Title: Palm, Paralemmin-1, Mus musculus (entries 1 to 191 of 382)

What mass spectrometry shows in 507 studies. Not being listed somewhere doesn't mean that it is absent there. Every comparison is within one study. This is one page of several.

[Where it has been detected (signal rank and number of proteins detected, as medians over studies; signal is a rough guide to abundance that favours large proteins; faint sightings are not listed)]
dentate gyrus  rank 180 of 3800 (2 studies, 65 to 290)
cultured hippocampal neurons  rank 230 of 4400 (1 study)
prefrontal cortex  rank 340 of 5600 (4 studies, 340 to 430)
corpus callosum  rank 350 of 5100 (2 studies, 260 to 450)
thalamus  rank 380 of 5200 (2 studies, 320 to 430)
orthotopic ovarian tumor  rank 170 of 930 (1 study)
cerebral microvessels  rank 290 of 2300 (1 study)
mixed forebrain culture  rank 360 of 3300 (1 study)
brain  rank 420 of 4400 (46 studies, middle half 310 to 630)
hippocampal neurons  rank 540 of 7300 (2 studies, 480 to 610)
hippocampus  rank 430 of 4100 (47 studies, middle half 320 to 580)
mammary xenograft tumor (Homo sapiens with Mus musculus)  rank 620 of 8100 (1 study)
cerebral cortex  rank 470 of 4500 (15 studies, middle half 350 to 510)
cortex  rank 360 of 2500 (5 studies, 250 to 480)
frontal cortex  rank 480 of 4200 (3 studies, 230 to 2900)
cortical neurons  rank 560 of 5200 (8 studies, middle half 380 to 1000)
motor cortex  rank 360 of 2100 (1 study)
ventral tegmental area  rank 460 of 3200 (1 study)
striatum  rank 560 of 4700 (11 studies, middle half 330 to 700)
brain endothelial cells  rank 470 of 3100 (7 studies, 200 to 1200)
hypothalamus  rank 530 of 3900 (9 studies, middle half 420 to 700)
primary neurons  rank 630 of 5000 (2 studies, 520 to 730)
cerebellum  rank 550 of 3500 (12 studies, middle half 490 to 760)
gonadal adipose tissue  rank 760 of 6400 (1 study)
caudate putamen  rank 380 of 1500 (1 study)
circle of Willis  rank 620 of 4000 (1 study)
skin fibroblasts  rank 720 of 5400 (1 study)
spinal cord  rank 570 of 3300 (6 studies, 470 to 840)
forebrain  rank 730 of 4700 (2 studies, 400 to 1100)
Purkinje cells  rank 550 of 2600 (1 study)
tendon  rank 580 of 3000 (2 studies, 570 to 600)
Neuro-2a cells  rank 940 of 6900 (3 studies, 670 to 2800)
cortico-hippocampal neurons  rank 710 of 3800 (1 study)
femur  rank 920 of 6200 (1 study)
brain interstitial fluid  rank 270 of 510 (1 study)
hepatoma cells  rank 1100 of 8600 (1 study)
hippocampal CA pyramidal cell layer  rank 730 of 3800 (1 study)
medial forebrain bundle  rank 460 of 1500 (1 study)
podocytes  rank 1100 of 7400 (1 study)
dentate gyrus granule cell layer  rank 790 of 3700 (1 study)
ventral mesencephalon  rank 500 of 1500 (1 study)
neural retina  rank 1000 of 6200 (2 studies, 890 to 1200)
embryonic cerebral cortex  rank 1000 of 6200 (2 studies, 510 to 1600)
bone marrow neutrophils  rank 840 of 4000 (3 studies, 690 to 850)
pelvis  rank 1100 of 6100 (1 study)
small intestine  rank 1100 of 6000 (2 studies, 720 to 1400)
kidney cortex  rank 580 of 1800 (1 study)
renal proximal tubule cells  rank 620 of 2000 (1 study)
nucleus accumbens  rank 570 of 1700 (4 studies, 250 to 930)
large intestine  rank 1200 of 7300 (1 study)
sciatic nerve  rank 1100 of 5500 (6 studies, 590 to 1500)
lens fiber cells  rank 700 of 2300 (1 study)
medial prefrontal cortex  rank 740 of 2400 (1 study)
retina  rank 930 of 3800 (14 studies, middle half 790 to 1200)
brainstem  rank 1100 of 5000 (2 studies, 610 to 1500)
embryo head  rank 1400 of 7400 (1 study)
forearm bone  rank 1300 of 6400 (1 study)
GT1-7 cells  rank 1100 of 4200 (1 study)
kidney abscess (Mus musculus with Staphylococcus aureus)  rank 760 of 2100 (1 study)
epididymal white adipose tissue  rank 1200 of 4800 (5 studies, 910 to 1300)
MH22a cells  rank 1300 of 6300 (1 study)
fibroblasts  rank 1400 of 6400 (2 studies, 1100 to 1600)
muscle-tendon junction  rank 1000 of 3400 (1 study)
C2C12 myotubes  rank 1100 of 3800 (3 studies, 920 to 1500)
astrocytes  rank 1500 of 6800 (2 studies, 650 to 2300)
visceral adipose tissue  rank 1400 of 6300 (2 studies, 1200 to 1700)
heart endothelial cells  rank 530 of 820 (1 study)
olfactory bulb  rank 1100 of 3600 (3 studies, 230 to 3900)
peripheral nerve  rank 1000 of 2900 (1 study)
neuroblastoma tumor  rank 1700 of 8200 (2 studies, 1400 to 2000)
kidney glomerulus  rank 1800 of 8800 (1 study)
dorsal root ganglion  rank 1700 of 7900 (3 studies, 640 to 1900)
bEnd.3 cells  rank 1500 of 5300 (2 studies, 870 to 2000)
nucleus pulposus  rank 1300 of 4300 (1 study)
subcutaneous white adipose tissue  rank 1600 of 6100 (3 studies, 680 to 1600)
cortical neurons (Mus musculus with West Nile virus)  rank 1400 of 4800 (1 study)
aorta  rank 1300 of 4000 (4 studies, 920 to 2300)
pancreatic cancer cells  rank 1800 of 7100 (1 study)
right atrium  rank 1500 of 5500 (1 study)
diaphragm  rank 1600 of 6100 (1 study)
glomerular endothelial cells  rank 1300 of 4000 (1 study)
gonadal white adipocytes  rank 1800 of 7600 (1 study)
heart left ventricle  rank 1500 of 5000 (3 studies, 1200 to 2700)
subcutaneous adipose tissue  rank 1700 of 6200 (2 studies)
neural stem cells  rank 1800 of 6500 (2 studies, 1100 to 2400)
aortic arch  rank 980 of 1900 (2 studies, 800 to 1200)
intestine  rank 1900 of 7600 (3 studies, 1900 to 2600)
tenocytes  rank 1800 of 6200 (1 study)
peritoneal macrophages  rank 1800 of 6800 (1 study)
lung  rank 1700 of 5800 (17 studies, middle half 1100 to 1900)
spinal cord macrophages  rank 2100 of 8400 (1 study)
left atrium  rank 1700 of 5500 (1 study)
abscess interface (Mus musculus with Staphylococcus aureus)  rank 1100 of 2200 (1 study)
kidney  rank 1700 of 5500 (20 studies, middle half 1500 to 1900)
C2C12 cells  rank 1800 of 6100 (2 studies, 1100 to 2600)
hippocampal slice culture  rank 1000 of 1800 (1 study)
Hoxb8-derived neutrophils  rank 1500 of 3900 (1 study)
calvaria  rank 1700 of 4600 (1 study)
NIH-3T3 cells  rank 1700 of 4900 (7 studies, 580 to 2800)
cardiac endothelial cells  rank 1200 of 2100 (1 study)
paw skin  rank 2100 of 6900 (2 studies, 2000 to 2300)
bone marrow monocytes  rank 1700 of 4100 (1 study)
neocortex  rank 1900 of 5100 (1 study)
kidney tubules  rank 2100 of 6100 (2 studies, 950 to 3200)
superior mesenteric artery  rank 1300 of 2400 (1 study)
blood progenitor cells  rank 2400 of 8300 (1 study)
saliva  rank 1400 of 2700 (1 study)
lymph node fibroblastic reticular cells  rank 1400 of 2800 (1 study)
cortical astrocytes  rank 2200 of 6500 (1 study)
B16-F10 cells  rank 2400 of 7400 (1 study)
LLC cells  rank 2100 of 5500 (1 study)
embryonic fibroblasts  rank 2200 of 5900 (20 studies, middle half 1800 to 2500)
AML cells  rank 2100 of 5600 (1 study)
cardiac outflow tract  rank 2300 of 6200 (1 study)
lung fibroblasts  rank 2400 of 7100 (1 study)
adipose tissue  rank 2300 of 6500 (1 study)
synovial fluid  rank 1300 of 2000 (1 study)
stomach  rank 2600 of 7700 (3 studies, 1400 to 3300)
cortical GFP-negative cells  rank 1900 of 3900 (2 studies, 1400 to 2400)
cortical cultures  rank 1600 of 2700 (2 studies, 690 to 2400)
bone marrow  rank 2400 of 6200 (3 studies, 1300 to 2700)
skin  rank 2300 of 5400 (2 studies, 1500 to 3000)
calvarial osteoblasts  rank 2200 of 4800 (1 study)
glomerulus  rank 2400 of 6100 (5 studies, 970 to 2600)
cerebrospinal fluid  rank 1600 of 2400 (2 studies, 1300 to 1800)
heart  rank 2200 of 4700 (19 studies, middle half 1300 to 2500)
T cells  rank 2500 of 6100 (1 study)
inhibitory forebrain neurons  rank 2000 of 3800 (1 study)
cardiomyocytes  rank 2500 of 5800 (2 studies, 2300 to 2700)
KP-1 cells  rank 2000 of 3600 (1 study)
right ventricle  rank 2300 of 4900 (3 studies, 2100 to 2600)
tail tendon  rank 1600 of 2300 (1 study)
bone marrow inflammatory monocytes  rank 2700 of 6700 (1 study)
lineage-negative bone marrow cells  rank 2100 of 4000 (1 study)
ovary  rank 2800 of 6900 (2 studies, 2600 to 2900)
brown adipose tissue  rank 2400 of 5300 (6 studies, 1900 to 2800)
hematopoietic progenitor cells  rank 2700 of 6600 (1 study)
skeletal muscle  rank 2100 of 3800 (6 studies, 1400 to 3500)
hippocampal graft (Homo sapiens with Mus musculus)  rank 3000 of 7600 (1 study)
left ventricle  rank 2400 of 4800 (5 studies, 1400 to 2500)
mIMCD-3 cells  rank 2400 of 5100 (2 studies, 1700 to 3100)
lung neutrophils  rank 2200 of 4000 (2 studies, 2100 to 2300)
CLU177 cells  rank 2200 of 4100 (1 study)
midbrain  rank 2500 of 5100 (1 study)
tibialis anterior muscle  rank 1900 of 3000 (1 study)
glomeruli  rank 3500 of 9700 (1 study)
soleus muscle  rank 2400 of 4800 (5 studies, 740 to 3500)
blood basophils  rank 2200 of 3700 (1 study)
peritoneal exudate cells  rank 2500 of 4700 (1 study)
3T3-L1 adipocytes  rank 2000 of 3000 (1 study)
Ba/F3 cells  rank 2600 of 4900 (1 study)
colon  rank 3400 of 8200 (4 studies, 1200 to 4100)
anterior presomitic mesoderm  rank 3300 of 7500 (1 study)
Hoxb8 progenitor cells  rank 2600 of 4800 (1 study)
pericytes  rank 2700 of 5000 (1 study)
microglia  rank 3300 of 7000 (5 studies, 1700 to 4800)
somites  rank 3400 of 7500 (1 study)
testis  rank 3500 of 7800 (4 studies, 2900 to 4300)
colon (Mus musculus with Citrobacter rodentium)  rank 2700 of 4700 (1 study)
B16 cells  rank 2900 of 5600 (1 study)
granulosa cells  rank 2200 of 3200 (1 study)
posterior presomitic mesoderm  rank 3400 of 7400 (1 study)
bone marrow pro/pre-B cells  rank 2600 of 4200 (1 study)
cortical cultures (Mus musculus with Human alphaherpesvirus 1)  rank 2600 of 4100 (1 study)
lung tumor  rank 2900 of 5000 (2 studies, 2600 to 3200)
ML-1 cells  rank 3400 of 7000 (1 study)
preMegE bone marrow progenitors  rank 2700 of 4200 (1 study)
spinal cord stem cell cultures  rank 3800 of 7700 (1 study)
NSC-34 cells  rank 3500 of 6300 (1 study)
forebrain excitatory neurons  rank 3000 of 4700 (1 study)
thoracic aorta  rank 3900 of 7900 (1 study)
head  rank 3300 of 5800 (1 study)
thymus  rank 3900 of 7900 (2 studies, 3800 to 4000)
CD8+ T cells  rank 3900 of 7700 (1 study)
mast cells  rank 3600 of 6600 (1 study)
embryonic stem cells  rank 3500 of 6200 (6 studies, 2300 to 5600)
leukemia stem cells  rank 3500 of 6100 (2 studies, 1200 to 5800)
liver  rank 3700 of 6600 (9 studies, middle half 2500 to 4300)
MEF cells  rank 3400 of 5100 (1 study)
pancreatic islets  rank 3900 of 7000 (2 studies, 3000 to 4800)
LM3 cells  rank 3600 of 5800 (1 study)
bone marrow-derived macrophages  rank 4000 of 7200 (2 studies)
liver sinusoidal endothelial cells  rank 3900 of 6500 (1 study)
lung adenocarcinoma cells  rank 3700 of 5500 (1 study)
spleen  rank 4600 of 8100 (7 studies, 2200 to 5700)
pluripotent stem cells  rank 4300 of 7000 (1 study)
N9 microglia  rank 4400 of 6300 (1 study)
Hepa 1-6 cells  rank 5300 of 7800 (1 study)

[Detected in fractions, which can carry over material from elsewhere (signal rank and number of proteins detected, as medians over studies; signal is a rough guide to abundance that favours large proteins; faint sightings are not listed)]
brain, synaptosomes  rank 130 of 1800 (1 study)
hippocampus, P2 membrane fraction  rank 170 of 2900 (1 study)
cerebral cortex, synaptoneurosomes  rank 240 of 5500 (2 studies, 230 to 260)